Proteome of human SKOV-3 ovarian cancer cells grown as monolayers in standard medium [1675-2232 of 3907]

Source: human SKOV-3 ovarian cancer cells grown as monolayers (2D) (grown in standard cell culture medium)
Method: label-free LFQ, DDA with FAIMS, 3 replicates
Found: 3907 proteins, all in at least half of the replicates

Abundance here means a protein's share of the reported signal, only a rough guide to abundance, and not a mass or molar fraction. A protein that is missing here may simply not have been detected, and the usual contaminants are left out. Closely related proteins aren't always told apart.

NUBP1 [60 ppm]
TUBB4A [60 ppm]
LIN7C [60 ppm]
EIF1/EIF1B [60 ppm]
COL18A1 [60 ppm]
CELF1 [60 ppm]
DDOST [60 ppm]
SMU1 [60 ppm]
PIH1D1 [60 ppm]
ARFIP1 [60 ppm]
FNDC3B [60 ppm]
ATP2B1 [60 ppm]
CREB1 [60 ppm]
BICC1 [60 ppm]
POLR1G [59 ppm]
NPTN [59 ppm]
ABRAXAS2 [59 ppm]
RPS27L [59 ppm]
TIMM10 [59 ppm]
LAMA3 [59 ppm]
LIG3 [59 ppm]
SUMF2 [59 ppm]
DCDC2 [59 ppm]
ASAH1 [59 ppm]
STRN3 [59 ppm]
PC [59 ppm]
PSME3IP1 [59 ppm]
CHMP4A [59 ppm]
GET3 [58 ppm]
NDUFA6 [58 ppm]
PNKP [58 ppm]
ALDH16A1 [58 ppm]
THYN1 [58 ppm]
NES [58 ppm]
ARIH1 [58 ppm]
NEK9 [58 ppm]
PGP [57 ppm]
TIMM8B [57 ppm]
NUP62 [57 ppm]
DHFR [57 ppm]
DDX27 [57 ppm]
MRPS23 [57 ppm]
ZC3H11A [57 ppm]
GAA [57 ppm]
WDR43 [57 ppm]
PUM1 [57 ppm]
ADPRS [57 ppm]
F11R [57 ppm]
MRPL28 [57 ppm]
MRPL58 [57 ppm]
GART [57 ppm]
ARSA [56 ppm]
SPCS2 [56 ppm]
MECOM [56 ppm]
NDUFA5 [56 ppm]
PAF1 [56 ppm]
SH3GLB1 [56 ppm]
COMMD3 [56 ppm]
SP1 [56 ppm]
PPP5C [56 ppm]
NHSL3 [56 ppm]
MESD [56 ppm]
NCBP3 [56 ppm]
SNRPD1 [56 ppm]
TCF25 [56 ppm]
LARP7 [56 ppm]
UNC45A [56 ppm]
RAB8A [56 ppm]
LARP4 [55 ppm]
RING1 [55 ppm]
STXBP2 [55 ppm]
NDUFS1 [55 ppm]
PTPA [55 ppm]
MRPL17 [55 ppm]
H2AX [55 ppm]
PDS5B [55 ppm]
MECP2 [55 ppm]
TRIP12 [55 ppm]
TERF2IP [54 ppm]
PPIE [54 ppm]
BZW1 [54 ppm]
VPS28 [54 ppm]
MTA2 [54 ppm]
FLOT2 [54 ppm]
GNE [54 ppm]
LARP4B [54 ppm]
NUP35 [54 ppm]
RPS6KA1 [54 ppm]
LEMD3 [54 ppm]
DCTPP1 [54 ppm]
U2AF2 [54 ppm]
ACBD3 [53 ppm]
TYMS [53 ppm]
COMMD5 [53 ppm]
RGS10 [53 ppm]
DDB1 [53 ppm]
MYO1E [53 ppm]
RPE [53 ppm]
USP47 [53 ppm]
EPS15L1 [53 ppm]
RABEP2 [53 ppm]
TBC1D5 [53 ppm]
PGM2 [53 ppm]
PSMD12 [53 ppm]
AKAP8 [53 ppm]
AP2A1 [53 ppm]
CDK12 [53 ppm]
OSBP [53 ppm]
NMRAL1 [53 ppm]
OSTF1 [52 ppm]
RPRD1B [52 ppm]
RAD21 [52 ppm]
TMF1 [52 ppm]
RPA2 [52 ppm]
QDPR [52 ppm]
WASHC2C [52 ppm]
MRPS6 [52 ppm]
CTTNBP2NL [52 ppm]
CLUH [52 ppm]
TXNDC9 [52 ppm]
DNTTIP2 [52 ppm]
RABGAP1 [52 ppm]
PTPRJ [52 ppm]
ZCCHC8 [52 ppm]
XPNPEP1 [52 ppm]
CWC15 [52 ppm]
ZRANB2 [52 ppm]
UBA3 [52 ppm]
RB1 [52 ppm]
DOHH [52 ppm]
ECE1 [52 ppm]
VPS26A [52 ppm]
MCCC2 [52 ppm]
IPO4 [51 ppm]
PLEKHA7 [51 ppm]
SARS2 [51 ppm]
TFG [51 ppm]
FHL3 [51 ppm]
POFUT1 [51 ppm]
SPATS2 [51 ppm]
CCDC93 [51 ppm]
TBC1D2 [51 ppm]
GGCT [51 ppm]
ME2 [51 ppm]
ARHGEF12 [51 ppm]
NDUFA4 [51 ppm]
NDUFA7 [51 ppm]
PSMD5 [51 ppm]
ACSL1 [51 ppm]
ZFYVE16 [51 ppm]
ARF6 [51 ppm]
RBPMS [50 ppm]
NDUFV2 [50 ppm]
ABLIM1 [50 ppm]
COMMD9 [50 ppm]
NUP54 [50 ppm]
BOD1L1 [50 ppm]
ANKRD17 [50 ppm]
PDE12 [50 ppm]
STAT5B/STAT5A [50 ppm]
POLDIP2 [50 ppm]
C12orf57 [50 ppm]
PDCL3 [50 ppm]
ATXN2 [50 ppm]
TCEAL3/TCEAL6/TCEAL5 [50 ppm]
GFER [50 ppm]
UBR7 [50 ppm]
AP2B1 [50 ppm]
PELO [50 ppm]
NAA15 [50 ppm]
SCRIB [50 ppm]
YTHDF1 [50 ppm]
FBLIM1 [50 ppm]
HECTD1 [50 ppm]
AHCTF1 [50 ppm]
ITPR3 [50 ppm]
RBX1 [49 ppm]
SOWAHC [49 ppm]
VCAN [49 ppm]
FAM162A [49 ppm]
SBDS [49 ppm]
ARHGAP17 [49 ppm]
AP3B1 [49 ppm]
STRN [49 ppm]
TATDN1 [49 ppm]
DNAJC10 [49 ppm]
GCLM [49 ppm]
MRPS22 [49 ppm]
IWS1 [49 ppm]
SRP19 [49 ppm]
FKBP8 [49 ppm]
RAB1A [48 ppm]
AKT1S1 [48 ppm]
ACOT9 [48 ppm]
NOP10 [48 ppm]
TRMT112 [48 ppm]
PSMG2 [48 ppm]
NDUFAF4 [48 ppm]
POLR2L [48 ppm]
RRP9 [48 ppm]
SRXN1 [48 ppm]
DCTD [48 ppm]
BCCIP [48 ppm]
DNPEP [48 ppm]
ERBIN [48 ppm]
BAX [48 ppm]
DDT/DDTL [48 ppm]
RFC2 [48 ppm]
PGAM5 [48 ppm]
CARMIL1 [48 ppm]
ARHGEF2 [48 ppm]
TFPI2 [48 ppm]
WDR18 [47 ppm]
MIA3 [47 ppm]
ATXN10 [47 ppm]
CTSA [47 ppm]
LSM4 [47 ppm]
NIFK [47 ppm]
HKDC1 [47 ppm]
SF3B3 [47 ppm]
FGD4 [47 ppm]
RNF214 [47 ppm]
PDCD6 [47 ppm]
ITGB3 [47 ppm]
RBM3 [47 ppm]
TBC1D15 [47 ppm]
ARPP19 [47 ppm]
DRAP1 [47 ppm]
POR [47 ppm]
STAM2 [47 ppm]
NDUFAF2 [47 ppm]
FOSL1 [47 ppm]
WIZ [47 ppm]
GALT [46 ppm]
DRG1 [46 ppm]
ARHGEF10 [46 ppm]
TTC9C [46 ppm]
GNPNAT1 [46 ppm]
PKN2 [46 ppm]
DDX6 [46 ppm]
MIEN1 [46 ppm]
STK26 [46 ppm]
MTCL1 [46 ppm]
SLC1A5 [46 ppm]
LEMD2 [46 ppm]
EML4 [46 ppm]
PDHX [46 ppm]
KIF2A [46 ppm]
CRYAB [46 ppm]
RIF1 [46 ppm]
METTL26 [46 ppm]
VRK1 [46 ppm]
PLRG1 [46 ppm]
SDF2L1 [46 ppm]
METTL3 [46 ppm]
OAS3 [46 ppm]
SPINT2 [46 ppm]
HARS1 [46 ppm]
FAF2 [46 ppm]
NDUFB4 [46 ppm]
GLRX [45 ppm]
CLPTM1 [45 ppm]
LGALS3BP [45 ppm]
WDHD1 [45 ppm]
CHCHD4 [45 ppm]
SRPRB [45 ppm]
APOOL [45 ppm]
PAK1 [45 ppm]
MOV10 [45 ppm]
TOR1AIP2 [45 ppm]
MARCKSL1 [45 ppm]
TSNAX [45 ppm]
HMBS [45 ppm]
RANBP9 [45 ppm]
CES1 [45 ppm]
MRPL9 [45 ppm]
FECH [45 ppm]
BST2 [45 ppm]
OGDH [45 ppm]
UBE2K [45 ppm]
SHROOM3 [45 ppm]
NUSAP1 [45 ppm]
GTF2E2 [44 ppm]
SRRM1 [44 ppm]
NDUFS4 [44 ppm]
NTPCR [44 ppm]
RRP15 [44 ppm]
COA3 [44 ppm]
BMS1 [44 ppm]
FBLN1 [44 ppm]
PBK [44 ppm]
NCAPG [44 ppm]
DYNLL2 [44 ppm]
NUDT4 [44 ppm]
MCU [44 ppm]
COX7A2 [44 ppm]
GNL2 [44 ppm]
CHURC1 [44 ppm]
CWC27 [44 ppm]
POLR1C [44 ppm]
RSU1 [43 ppm]
UTP11 [43 ppm]
SP100 [43 ppm]
SUCLA2 [43 ppm]
RIPK2 [43 ppm]
PLCB3 [43 ppm]
EDC3 [43 ppm]
MOB1A/MOB1B [43 ppm]
PAK4 [43 ppm]
GOPC [43 ppm]
C11orf98 [43 ppm]
TAP1 [43 ppm]
S100A3 [43 ppm]
NUDCD2 [43 ppm]
FRG1 [43 ppm]
EIF4A2 [43 ppm]
AP2M1 [43 ppm]
UNC119B [43 ppm]
PALM2AKAP2 [43 ppm]
ACBD5 [43 ppm]
UBAP2 [43 ppm]
CYRIB [43 ppm]
ENDOG [43 ppm]
PURB [42 ppm]
CDK5RAP3 [42 ppm]
TBL1XR1 [42 ppm]
PCK2 [42 ppm]
RRM1 [42 ppm]
CCDC97 [42 ppm]
CSNK2A2 [42 ppm]
WWTR1 [42 ppm]
SRGAP1 [42 ppm]
DDX39A [42 ppm]
HM13 [42 ppm]
RNASEH2A [42 ppm]
PTPN12 [42 ppm]
ADK [42 ppm]
CCDC25 [42 ppm]
RACGAP1 [42 ppm]
OXCT1 [42 ppm]
MED15 [42 ppm]
SPC24 [42 ppm]
RPA3 [42 ppm]
SHC1 [42 ppm]
PHIP [42 ppm]
GOLGA5 [42 ppm]
SEPHS1 [41 ppm]
PPIH [41 ppm]
SLC16A1 [41 ppm]
NLN [41 ppm]
MYBBP1A [41 ppm]
PPP4R1 [41 ppm]
GALNT2 [41 ppm]
NTMT1 [41 ppm]
DOCK7 [41 ppm]
CERS2 [41 ppm]
AJUBA [41 ppm]
STX5 [41 ppm]
HMGN4 [41 ppm]
BRD2 [41 ppm]
PPP2R2A [41 ppm]
RBM7 [41 ppm]
TECR [41 ppm]
MICAL3 [41 ppm]
PPP1R12C [41 ppm]
KDM3B [41 ppm]
DUSP23 [41 ppm]
PMPCA [40 ppm]
RNF114 [40 ppm]
CAMK2D [40 ppm]
BABAM1 [40 ppm]
PLCG1 [40 ppm]
GOLPH3 [40 ppm]
HIP1R [40 ppm]
MFF [40 ppm]
PAXX [40 ppm]
ILF2 [40 ppm]
ITGA5 [40 ppm]
YTHDC1 [40 ppm]
SFXN1 [40 ppm]
TNRC6B [40 ppm]
MRPS28 [40 ppm]
MIX23 [40 ppm]
HSD17B8 [40 ppm]
SERPINB1 [40 ppm]
SH3KBP1 [40 ppm]
TIMM50 [40 ppm]
ISG15 [40 ppm]
HOMER3 [40 ppm]
ACAD9 [40 ppm]
PTPRK [39 ppm]
CAP2 [39 ppm]
MRPL46 [39 ppm]
KIF22 [39 ppm]
NCK1 [39 ppm]
MRPL24 [39 ppm]
RPF2 [39 ppm]
ISG20L2 [39 ppm]
MRPS31 [39 ppm]
NOL7 [39 ppm]
ERI1 [39 ppm]
IPO9 [39 ppm]
WASHC3 [39 ppm]
TGOLN2 [39 ppm]
EIF2B4 [39 ppm]
ADD3 [38 ppm]
SYMPK [38 ppm]
NDUFA12 [38 ppm]
SMG9 [38 ppm]
PIP4K2C [38 ppm]
LZIC [38 ppm]
LAMTOR1 [38 ppm]
NSD2 [38 ppm]
NDUFB1 [38 ppm]
CFDP1 [38 ppm]
MAN2B1 [38 ppm]
MRC2 [38 ppm]
SVIL [38 ppm]
NHP2 [38 ppm]
ZNF598 [38 ppm]
RIOX1 [38 ppm]
RCOR1 [38 ppm]
CPSF2 [38 ppm]
ATP1B3 [38 ppm]
REPS1 [38 ppm]
NFKB1 [38 ppm]
PITPNA [38 ppm]
IFI35 [38 ppm]
KLC4 [38 ppm]
PRP4K [38 ppm]
TTLL12 [38 ppm]
DHRS4/DHRS4L1 [38 ppm]
MOB4 [38 ppm]
RPRD2 [38 ppm]
GINS4 [38 ppm]
GSS [38 ppm]
RAB9A [38 ppm]
MRPL19 [37 ppm]
FADD [37 ppm]
MMUT [37 ppm]
STAMBP [37 ppm]
NAGK [37 ppm]
CCDC9 [37 ppm]
ATP5F1C [37 ppm]
PHACTR4 [37 ppm]
HERC4 [37 ppm]
RAD23B [37 ppm]
SRSF4 [37 ppm]
CST3 [37 ppm]
PSMF1 [37 ppm]
APOO [37 ppm]
GCC2 [37 ppm]
ASCC2 [37 ppm]
SEC14L2 [37 ppm]
SELENOH [37 ppm]
C11orf54 [37 ppm]
CEBPZ [37 ppm]
RBBP6 [37 ppm]
UBE2O [37 ppm]
MRPL30 [37 ppm]
PCF11 [37 ppm]
CAMSAP1 [37 ppm]
CC2D1A [37 ppm]
POLR2E [37 ppm]
NDUFA2 [37 ppm]
IARS1 [37 ppm]
SEC24B [37 ppm]
PATL1 [36 ppm]
HCCS [36 ppm]
PTGR1 [36 ppm]
CNOT2 [36 ppm]
TIMP1 [36 ppm]
RNASEH2B [36 ppm]
C8orf33 [36 ppm]
CTCF [36 ppm]
RFC1 [36 ppm]
IMPA1 [36 ppm]
TRUB1 [36 ppm]
NELFA [36 ppm]
PTRHD1 [36 ppm]
EIF4A3 [36 ppm]
SIRT5 [36 ppm]
TMEM165 [36 ppm]
RABL6 [36 ppm]
PPIG [36 ppm]
ARL8B/ARL8A [36 ppm]
PYCR3 [36 ppm]
CLASP1 [36 ppm]
CSK [36 ppm]
ITSN1 [36 ppm]
HMCES [36 ppm]
XIAP [35 ppm]
MAP7D3 [35 ppm]
ADNP [35 ppm]
RAB18 [35 ppm]
RPS6KA3 [35 ppm]
DTX3L [35 ppm]
NBN [35 ppm]
RBM15 [35 ppm]
TKFC [35 ppm]
RPL36AL [35 ppm]
WTAP [35 ppm]
SIPA1L3 [35 ppm]
CMBL [35 ppm]
SLPI [35 ppm]
PEX14 [35 ppm]
PMPCB [35 ppm]
MYLK [35 ppm]
ASCC3 [35 ppm]
MGA [35 ppm]
MRPS35 [35 ppm]
DHX16 [35 ppm]
PHC2 [35 ppm]
C9orf78 [34 ppm]
CDCA8 [34 ppm]
YIF1B [34 ppm]
KCMF1 [34 ppm]
TUBGCP2 [34 ppm]
EP300 [34 ppm]
NCAPD2 [34 ppm]
CPPED1 [34 ppm]
NECAP2 [34 ppm]
FAHD1 [34 ppm]
MAZ [34 ppm]
MYO1B [34 ppm]
ARPIN [34 ppm]
MAPRE2 [34 ppm]
DDI2 [34 ppm]
MAP4K4 [34 ppm]
DHX29 [34 ppm]
LAMTOR2 [34 ppm]
LGALSL [34 ppm]
GALE [34 ppm]
DNAJB12 [34 ppm]
NCLN [34 ppm]
GNAI3 [34 ppm]
XPO1 [34 ppm]
MIDEAS [34 ppm]
HNRNPLL [34 ppm]
KPNA6 [34 ppm]
GALNT7 [34 ppm]
CRK [34 ppm]
PNPT1 [34 ppm]
SEC23A [34 ppm]
NUDCD1 [33 ppm]
DNAJC19 [33 ppm]
L1RE1 [33 ppm]
PARP4 [33 ppm]
ACYP1 [33 ppm]
RBM28 [33 ppm]
MRPS9 [33 ppm]
GAPVD1 [33 ppm]
PICALM [33 ppm]
CERT1 [33 ppm]
TFE3 [33 ppm]
PLS1 [33 ppm]
RNF113A [33 ppm]
COPS4 [33 ppm]